Title: Polar metabolites in urine of Swiss Webster mice colonized with a five-member gut community

Germ-free male Swiss Webster mice were colonized for four weeks with five human gut bacteria: Bacteroides thetaiotaomicron, Collinsella aerofaciens, Eubacterium rectale, Parabacteroides distasonis and Edwardsiella tarda. Clostridium sporogenes was deliberately left out of this community. Urine was profiled by HILIC LC-MS in positive mode against a library of authentic standards.

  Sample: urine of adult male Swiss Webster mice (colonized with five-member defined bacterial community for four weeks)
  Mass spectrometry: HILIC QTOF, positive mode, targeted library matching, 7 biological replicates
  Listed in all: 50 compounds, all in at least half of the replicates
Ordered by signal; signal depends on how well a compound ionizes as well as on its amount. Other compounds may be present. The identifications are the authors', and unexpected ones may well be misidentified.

  Creatinine
  Trigonelline
  Betaine
  N6,N6,N6-Trimethyllysine
  5-Hydroxyindole
  Nicotinamide
  Glycerophosphocholine
  Leucine or Norleucine
  Guanidinoacetic acid
  N-Acetylputrescine
  Thiamine
  Xanthurenic acid
  Tricarballylic acid
  Kynurenic acid
  5-Methylcytosine
  Glutamine
  Adipic acid
  Homocitrulline
  Alanine
  Cytosine
  N-Acetylglutamine
  Pyroglutamic acid
  Arginine
  Phenylalanine
  2-Aminoisobutyric acid
  3-Aminoisobutyric acid
  N-Acetyllysine
  Methionine
  Adenosine
  3-Methyladenine
  Dethiobiotin
  Lysine
  5-Methoxyindole-3-acetic acid
  Indolepropionic acid
  Tyramine
  Lumichrome
  Catechol
  Threonine
  N-Acetylserotonin
  Asparagine
  Ophthalmic acid
  Indole-3-acetaldehyde
  Hypotaurine
  3,5-Dimethoxyphenol
  Raffinose
  3-Hydroxyphenylacetic acid
  Cystathionine
  Indoleacetic acid
  Heptanoic acid
  Cortisone

Urine is dominated by creatinine, with trigonelline, betaine and trimethyllysine next. 5-Hydroxyindole ranks among the stronger signals; gut bacteria can form indoles from tryptophan.